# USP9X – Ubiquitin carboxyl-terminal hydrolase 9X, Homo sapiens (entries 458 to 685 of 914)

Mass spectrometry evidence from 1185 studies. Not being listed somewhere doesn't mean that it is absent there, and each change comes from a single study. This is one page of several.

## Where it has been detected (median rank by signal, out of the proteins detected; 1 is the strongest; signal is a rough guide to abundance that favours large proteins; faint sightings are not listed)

* craniopharyngioma: rank 1400 of 3600 (1 study)
* T-ALL cells: rank 2000 of 7500 (1 study)
* MM.1S cells: rank 1700 of 5600 (6 studies, 200 to 3000)
* blastocyst: rank 1700 of 5800 (1 study)
* HepAD38 cells: rank 1500 of 4400 (1 study)
* iPSC-derived neurons: rank 1900 of 6600 (5 studies, 1300 to 2000)
* mature monocyte-derived dendritic cells (Homo sapiens with human herpesvirus 1): rank 1400 of 3800 (1 study)
* JHOC-5 cells: rank 1900 of 6900 (2 studies, 1300 to 2500)
* RERF-LC-KJ cells: rank 1300 of 3300 (1 study)
* EA.hy926 cells: rank 2000 of 7900 (2 studies, 1200 to 2800)
* pancreatic stroma: rank 1000 of 2000 (1 study)
* tear fluid: rank 1300 of 3200 (2 studies, 700 to 1900)
* H441 cells: rank 2000 of 7600 (3 studies, 1100 to 2500)
* colon goblet cells: rank 1900 of 6800 (1 study)
* fibroblasts: rank 1800 of 5700 (6 studies, 290 to 2500)
* breast tumor: rank 1500 of 4100 (5 studies, 580 to 1900)
* pancreatic tumor epithelium: rank 1300 of 3200 (1 study)
* kidney endothelial cells: rank 2200 of 8500 (1 study)
* HFF-1 cells: rank 1700 of 5400 (3 studies, 1100 to 2300)
* trophectoderm stem cells: rank 1300 of 3000 (1 study)
* A1847 cells: rank 1600 of 4400 (1 study)
* exocrine pancreas parenchyma: rank 1200 of 2500 (1 study)
* MNT-1 cells: rank 1800 of 5800 (2 studies, 1100 to 2500)
* KYSE-270 cells: rank 2100 of 8300 (1 study)
* HPAF-II cells: rank 1500 of 3800 (2 studies, 1200 to 1800)
* lung adenocarcinoma cells: rank 2000 of 7100 (2 studies, 1600 to 2400)
* H1792 cells: rank 1300 of 2900 (1 study)
* MEG-01 cells: rank 2000 of 7300 (2 studies, 2000 to 2100)
* brain endothelial cells: rank 2200 of 8500 (1 study)
* DKFZ-BT66 cells: rank 1800 of 5700 (1 study)
* low-grade serous ovarian carcinoma cell lines: rank 1800 of 5500 (1 study)
* microglia: rank 2000 of 7200 (1 study)
* neural progenitor cells: rank 1800 of 5700 (5 studies, 780 to 3500)
* small airway: rank 1200 of 2600 (1 study)
* bone marrow mesenchymal progenitor cells: rank 1400 of 3500 (1 study)
* Jurkat cells: rank 1900 of 6500 (13 studies, middle half 1700 to 2500)
* AC16 cells: rank 1900 of 6500 (2 studies, 1600 to 2300)
* diffuse intrinsic pontine glioma cells: rank 1200 of 2600 (1 study)
* cultured adipocytes: rank 1900 of 6000 (1 study)
* A2780 cells: rank 2100 of 7300 (3 studies, 1200 to 2300)
* sonicate fluid: rank 1300 of 2700 (1 study)
* thyroid gland: rank 1600 of 4100 (2 studies, 1400 to 1700)
* lung microvascular endothelial cells: rank 1600 of 4600 (1 study)
* left ventricle: rank 1700 of 5000 (5 studies, 1200 to 2700)
* umbilical vein endothelial cells: rank 1800 of 5600 (4 studies, 1300 to 2100)
* pelvis: rank 1800 of 5400 (1 study)
* RPMI-8226 cells: rank 1900 of 6200 (2 studies, 1400 to 2500)
* glioblastoma tumor: rank 1400 of 3100 (1 study)
* pericytes (Homo sapiens with Human immunodeficiency virus 1 with Severe acute respiratory syndrome coronavirus 2): rank 2000 of 6500 (1 study)
* internal thoracic artery endothelial cells: rank 1300 of 3000 (1 study)
* SK-N-BE(2) cells: rank 2000 of 6600 (2 studies, 1100 to 2800)
* A431 cells: rank 2200 of 7900 (3 studies, 1500 to 3200)
* cardiac fibroblasts: rank 1200 of 2400 (1 study)
* monocytes: rank 1400 of 3000 (3 studies, 1300 to 2300)
* trophectoderm-like cells: rank 2300 of 8600 (1 study)
* carotid artery: rank 1200 of 2200 (1 study)
* hippocampus: rank 1600 of 4200 (3 studies, 570 to 1600)
* OV231 cells: rank 2100 of 7200 (1 study)
* VM-Cub-1 cells: rank 1200 of 2400 (1 study)
* BLM cells: rank 2200 of 7700 (1 study)
* bladder cancer cell lines: rank 1700 of 4900 (1 study)
* cholangiocytes: rank 2200 of 7500 (1 study)
* DLD-1 cells: rank 1600 of 4200 (8 studies, middle half 1300 to 2200)
* brainstem: rank 1600 of 4000 (1 study)
* proximal tubular epithelial cells: rank 2000 of 6400 (1 study)
* pericytes (Homo sapiens with Severe acute respiratory syndrome coronavirus 2): rank 2000 of 6500 (1 study)
* lung tumor: rank 1700 of 4700 (5 studies, 410 to 3700)
* vertebra: rank 1900 of 5700 (1 study)
* skeletal muscle fibers: rank 1200 of 2300 (4 studies, 630 to 1400)
* skeletal muscle: rank 1400 of 3200 (7 studies, 810 to 1900)
* MOLT-4 cells: rank 1900 of 5600 (2 studies, 1700 to 2000)
* visceral adipose tissue: rank 1200 of 2400 (2 studies, 1100 to 1400)
* OCI-AML2 cells: rank 1800 of 5200 (2 studies, 1600 to 2000)
* prostate tumor orthograft (Homo sapiens with Mus musculus): rank 1400 of 3000 (1 study)
* MKN cells: rank 1200 of 2200 (1 study)
* SGBS preadipocytes: rank 1300 of 2600 (1 study)
* CFPAC-1 cells: rank 1200 of 2300 (1 study)
* OVCAR-3 cells: rank 2400 of 8700 (2 studies, 2300 to 2500)
* colon: rank 1700 of 4400 (6 studies, 900 to 2700)
* UM-UC-3 cells: rank 1700 of 4100 (2 studies, 1500 to 1900)
* right atrium: rank 1900 of 5200 (2 studies, 1300 to 2500)
* HPDE cells: rank 1300 of 2500 (1 study)
* SU.86.86 cells: rank 2300 of 7900 (1 study)
* pancreatic cancer cells: rank 2200 of 7000 (2 studies, 1900 to 2500)
* PL45 cells: rank 1300 of 2500 (1 study)
* induced hepatocytes: rank 2000 of 5900 (1 study)
* colon organoids: rank 1500 of 3300 (3 studies, 340 to 2200)
* differentiated neurons: rank 1500 of 3200 (1 study)
* CD8+ T cells: rank 1400 of 2800 (2 studies, 1300 to 1500)
* PL-21 cells: rank 2000 of 5700 (1 study)
* HepG2 cells: rank 2100 of 6000 (20 studies, middle half 1000 to 2500)
* T cells: rank 1700 of 4200 (4 studies, 1500 to 2100)
* placenta: rank 1100 of 1600 (1 study)
* luminal progenitor cells: rank 2000 of 5800 (1 study)
* HepaRG cells: rank 1300 of 2300 (2 studies)
* umbilical cord blood: rank 1300 of 2200 (1 study)
* MOLM-13 cells: rank 2300 of 7600 (2 studies, 1400 to 3300)
* cortical plate: rank 1400 of 2600 (1 study)
* iPSC-derived midbrain progenitor cells: rank 2200 of 6700 (1 study)
* brain organoids (Homo sapiens with Oropouche virus): rank 2000 of 5200 (1 study)
* prostate cancer cells: rank 2500 of 8400 (2 studies, 2300 to 2600)
* fibroblastic foci: rank 1400 of 2700 (1 study)
* AGS cells: rank 2000 of 5300 (3 studies, 1700 to 2000)
* C-28/I2 cells: rank 1700 of 3800 (1 study)
* cardiac organoids: rank 1900 of 5000 (2 studies, 1600 to 2200)
* adipose-derived stem cells: rank 1500 of 3100 (1 study)
* keratinocytes: rank 1800 of 4200 (5 studies, 940 to 2000)
* SK-MEL-2 cells: rank 2200 of 6600 (1 study)
* hCMEC/D3 cells: rank 2000 of 5500 (2 studies, 1600 to 2500)
* ileum: rank 1600 of 3500 (1 study)
* HLE-B3 cells: rank 1900 of 4600 (1 study)
* intestine: rank 1400 of 2600 (1 study)
* QH cells: rank 1600 of 3500 (1 study)
* T47D cells: rank 1900 of 4800 (7 studies, 290 to 2500)
* LS174T cells: rank 1900 of 4700 (2 studies, 1500 to 2300)
* SEM cells: rank 2500 of 8100 (1 study)
* HT-1080 cells: rank 2000 of 5000 (5 studies, 850 to 2400)
* exocrine pancreas: rank 2100 of 5800 (2 studies, 1800 to 2500)
* occipital artery: rank 1800 of 4200 (1 study)
* MV4-11 cells: rank 2300 of 6700 (5 studies, 1300 to 3200)
* NUGC-4 cells: rank 1400 of 2300 (1 study)
* mitral valve: rank 1500 of 3000 (1 study)
* SK-BR-3 cells: rank 2100 of 5700 (2 studies, 320 to 3900)
* Hs 766T cells: rank 1500 of 2700 (1 study)
* HD-MB03 cells: rank 1900 of 4300 (2 studies, 910 to 2800)
* SUIT-2 cells: rank 1400 of 2500 (1 study)
* right atrial appendage: rank 1800 of 3900 (1 study)
* HMy2.C1R cells: rank 2500 of 7700 (1 study)
* type 2 skeletal muscle fibers: rank 1300 of 1900 (1 study)
* OVCAR-8 cells: rank 1900 of 4100 (2 studies, 1300 to 2500)
* transplanted colon organoids: rank 2000 of 4700 (1 study)
* jejunal enteroids: rank 2400 of 6700 (1 study)
* olfactory bulb: rank 1600 of 3000 (2 studies)
* NCI-H2030 cells: rank 2300 of 6200 (1 study)
* pelvis bone marrow: rank 2200 of 5500 (1 study)
* SF188 cells: rank 1500 of 2800 (1 study)
* coronary artery endothelial cells: rank 1800 of 3900 (4 studies, 1300 to 3300)
* SQ20B cells: rank 1700 of 3200 (1 study)
* AML blasts: rank 2200 of 5800 (2 studies, 1000 to 3400)
* temporal artery: rank 1900 of 4200 (1 study)
* LGG275 astrocytoma cells: rank 2100 of 5300 (1 study)
* THP-1 cells (Homo sapiens with Semliki Forest virus): rank 2100 of 4900 (1 study)
* skull bone marrow: rank 1900 of 4300 (1 study)
* BT40 cells: rank 2000 of 4600 (1 study)
* AML cells: rank 2300 of 5800 (4 studies, 1400 to 3000)
* THP-1 cells: rank 2300 of 5900 (13 studies, middle half 2100 to 2400)
* DU145 cells: rank 2300 of 6200 (2 studies, 2100 to 2600)
* high-grade glioma: rank 2000 of 4600 (1 study)
* OCI-AML3 cells: rank 2200 of 5200 (2 studies, 1400 to 2900)
* gingival crevicular fluid (Homo sapiens with microbial community): rank 1500 of 2500 (1 study)
* left atrium: rank 2200 of 5300 (1 study)
* BE(2)-C cells: rank 2200 of 5400 (2 studies, 2100 to 2400)
* RPE1 cells: rank 1700 of 3000 (3 studies, 1300 to 1700)
* prostate cancer organoids: rank 2600 of 7100 (1 study)
* cortical neurons: rank 1400 of 2200 (1 study)
* chronic lymphocytic leukemia cells: rank 1900 of 3800 (3 studies, 1700 to 1900)
* jejunal mucosa: rank 2500 of 6400 (1 study)
* JSQ-3 cells: rank 1800 of 3300 (1 study)
* jejunal enterocytes: rank 2400 of 6200 (1 study)
* iPSC-derived podocytes: rank 1800 of 3400 (1 study)
* teratoma: rank 1800 of 3400 (1 study)
* dentate gyrus: rank 2200 of 4900 (1 study)
* bile: rank 1400 of 2000 (2 studies, 1300 to 1500)
* subcutaneous adipose tissue: rank 1900 of 3900 (2 studies, 1000 to 2900)
* cardiac microtissue: rank 1800 of 3300 (1 study)
* brainstem organoids: rank 1700 of 3000 (1 study)
* SK-N-SH cells (Homo sapiens with West Nile virus): rank 1800 of 3200 (1 study)
* HMC3 cells: rank 2800 of 8100 (2 studies, 1800 to 3800)
* DAOY cells: rank 2400 of 5900 (2 studies, 2100 to 2800)
* skin organoid epidermis: rank 2600 of 7100 (1 study)
* kidney: rank 2000 of 3900 (5 studies, 850 to 2500)
* soleus muscle: rank 2200 of 4700 (2 studies, 1900 to 2400)
* circulating osteoprogenitor cells: rank 1700 of 2900 (1 study)
* SCC61 cells: rank 1800 of 3300 (1 study)
* AC16 cells (Homo sapiens with Severe acute respiratory syndrome coronavirus 2): rank 2100 of 4400 (1 study)
* epithelial cells: rank 1700 of 2900 (1 study)
* heart: rank 2100 of 4200 (3 studies, 1000 to 2700)
* PEO1 cells: rank 2500 of 6300 (1 study)
* CuFi-5 cells: rank 1900 of 3700 (1 study)
* PeTa cells: rank 1900 of 3700 (1 study)
* frontal cortex: rank 2000 of 3900 (4 studies, 500 to 2600)
* vertebra bone marrow: rank 2400 of 5400 (1 study)
* colorectal adenoma: rank 2300 of 5200 (2 studies, 2300 to 2400)
* ventricular zone: rank 1700 of 2600 (1 study)
* tonsil: rank 2300 of 5000 (1 study)
* LUHMES cells: rank 2200 of 4700 (2 studies, 1800 to 2700)
* patient-derived glioblastoma cells: rank 2100 of 4100 (1 study)
* hepatocyte spheroids: rank 1900 of 3200 (3 studies, 920 to 2100)
* oral squamous cell carcinoma: rank 2200 of 4600 (1 study)
* frontal lobe: rank 1800 of 3000 (1 study)
* SK-N-SH cells (Homo sapiens with Japanese encephalitis virus): rank 1900 of 3200 (1 study)
* thrombus: rank 1600 of 2300 (1 study)
* LPS141 cells: rank 2700 of 6600 (1 study)
* SK-N-SH cells: rank 1900 of 3300 (1 study)
* interventricular septum: rank 2500 of 5400 (1 study)
* olfactory mucosa: rank 2000 of 3300 (1 study)
* HFF-1 cells (Homo sapiens with Monkeypox virus): rank 1900 of 3000 (1 study)
* SK-N-SH cells (Homo sapiens with Severe acute respiratory syndrome coronavirus 2): rank 2300 of 4600 (1 study)
* SK-MEL-239 cells: rank 2300 of 4700 (1 study)
* EGI-1 cells: rank 2600 of 5800 (1 study)
* middle temporal gyrus: rank 2000 of 3200 (1 study)
* MDA-MB-415 cells: rank 2200 of 4000 (1 study)
* left ventricle myocardium: rank 1800 of 2700 (1 study)
* iPSC-derived midbrain dopaminergic neurons: rank 2900 of 6800 (2 studies, 2000 to 3800)
* AMO-1 cells: rank 2500 of 5300 (1 study)
* olfactory neuroepithelial cells: rank 1900 of 2900 (1 study)
* DKFZ-BT40 cells: rank 2600 of 5600 (1 study)
* SU-DIPGXIII cells: rank 1800 of 2600 (1 study)
* carotid atherosclerotic plaque: rank 2400 of 4400 (1 study)
* Purkinje cells: rank 2100 of 3400 (1 study)
* temporal lobe: rank 2200 of 3800 (1 study)
* sensorimotor cortex: rank 2000 of 3200 (1 study)
* skin tumor: rank 2900 of 6500 (1 study)
* H1975 cells: rank 2000 of 3000 (1 study)
* intrahepatic cholangiocarcinoma cell lines: rank 1900 of 2700 (1 study)
* HEL cells: rank 2700 of 5500 (1 study)
* neurons: rank 2700 of 5800 (1 study)
* telencephalic organoids: rank 2800 of 5900 (1 study)
* epidermis of skin equivalent: rank 2200 of 3700 (1 study)
* LN-229 cells: rank 2000 of 2900 (1 study)
* Huh7 xenograft tumor (Homo sapiens with Mus musculus): rank 2400 of 4400 (1 study)
* low-grade serous ovarian cancer cells: rank 2100 of 3400 (1 study)
* parietal cortex: rank 2200 of 3700 (1 study)
* occipital cortex: rank 2300 of 3800 (1 study)
* HFF cells infected with parasites (Toxoplasma gondii with Homo sapiens): rank 2400 of 4000 (1 study)
* double-positive cells: rank 2900 of 5800 (1 study)
* HCC1937 cells: rank 2400 of 4100 (1 study)
* 143B cells: rank 2600 of 4500 (1 study)